== Pyridoxal 5'-phosphate ==

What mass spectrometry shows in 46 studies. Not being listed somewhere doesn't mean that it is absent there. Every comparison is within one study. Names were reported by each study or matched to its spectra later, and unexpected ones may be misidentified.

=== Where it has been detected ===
- heart (Mus musculus); 4 studies
- blood serum (Homo sapiens); 3 studies
- liver (Mus musculus); 3 studies
- cultured cells (Escherichia coli); 2 studies
- feces (Homo sapiens); 2 studies
- bone marrow-derived macrophages (Mus musculus); 2 studies
- kidney (Mus musculus); 2 studies
- hippocampus (Rattus norvegicus); 2 studies
- right ventricle (Rattus norvegicus); 2 studies
- merozoites (Babesia divergens); 1 study
- plant tissue (Begonia cucullata); 1 study
- protonema (Ceratodon purpureus); 1 study
- MDA-MB-231 cells (Homo sapiens); 1 study
- melanoma cells (Homo sapiens); 1 study
- fibroblasts (Homo sapiens); 1 study
- PC-3 cells (Homo sapiens); 1 study
- liver (Homo sapiens); 1 study
- xenograft tumor (Homo sapiens with Mus musculus); 1 study
- U2OS cells (Homo sapiens); 1 study
- fallopian tube epithelial cells (Homo sapiens); 1 study
- ovarian cancer cells (Homo sapiens); 1 study
- red blood cells (Homo sapiens with Babesia divergens); 1 study
- iPSC-derived forebrain neurons (Homo sapiens); 1 study
- liver (Mesocricetus auratus); 1 study
- CD8+ T cells (Mus musculus); 1 study
- podocytes (Mus musculus); 1 study
- dorsal root ganglion (Mus musculus); 1 study
- cultured kidney cells (Mus musculus); 1 study
- colon mucosa (Mus musculus); 1 study
- bladder (Mus musculus); 1 study
- brain (Mus musculus); 1 study
- lung (Mus musculus); 1 study
- quadriceps muscle (Mus musculus); 1 study
- pancreas (Mus musculus); 1 study
- spleen (Mus musculus); 1 study
- thymus (Mus musculus); 1 study
- tongue (Mus musculus); 1 study
- extensor digitorum longus muscle (Mus musculus); 1 study
- soleus muscle (Mus musculus); 1 study
- blood serum (Mus musculus); 1 study
- lung tumor-derived cell lines (Mus musculus); 1 study
- skeletal muscle (Mus musculus); 1 study
- hypothalamus (Rattus norvegicus); 1 study
- cerebral cortex (Rattus norvegicus); 1 study
- right atrium (Rattus norvegicus); 1 study
- cultured cells (Vibrio cholerae); 1 study
- open ocean surface seawater (microbial community); 1 study

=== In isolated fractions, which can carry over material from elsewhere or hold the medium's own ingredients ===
- cultured cells, culture medium (Escherichia coli); 1 study
- erythrocyte culture medium, culture medium (Homo sapiens with Babesia divergens); 1 study

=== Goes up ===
- biofilms of Escherichia coli grown for 72 h in CFA medium; 0.15% MgSO4 vs 0.01% MgSO4: 2.4x (n=5)
- biofilms of Escherichia coli grown for 72 h in CFA medium; 0.25% MgSO4 vs 0.01% MgSO4: 2.7x (n=5)
- biofilms of Escherichia coli grown for 72 h in CFA medium; 0.40% MgSO4 vs 0.01% MgSO4: 2.9x (n=5)
- biofilms of Escherichia coli grown for 72 h in CFA medium; 0.50% MgSO4 vs 0.01% MgSO4: 2.3x (n=5)
- culture supernatant of human A+ erythrocyte cultures; Babesia divergens infection vs uninfected: 36x (n=5)
- human feces; colorectal cancer vs healthy controls: 2.2x (n=30)
- differentiated mouse podocyte cell line cells; Pgc1-alpha overexpression vs Tug1 knockdown alone: 2x (n=3)
- human A+ erythrocyte cultures (pellets); Babesia divergens infection vs uninfected: 17x (n=3)

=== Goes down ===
- serum of patients tested for SARS-CoV-2; mild COVID-19 vs SARS-CoV-2 negative: 3.1x (n=17)
- serum of patients tested for SARS-CoV-2; moderate COVID-19 vs SARS-CoV-2 negative: 3x (n=15)
- serum of patients tested for SARS-CoV-2; severe COVID-19 vs SARS-CoV-2 negative: 5.7x (n=15)
- bone marrow-derived macrophages from mice; LPS + IFN-gamma (18 h) vs untreated, in Hif1a knockout cells: 2.5x (n=4)
- mouse bone marrow-derived macrophages; LPS (24 h) vs untreated, in Nos2 knockout: 2.2x (n=5)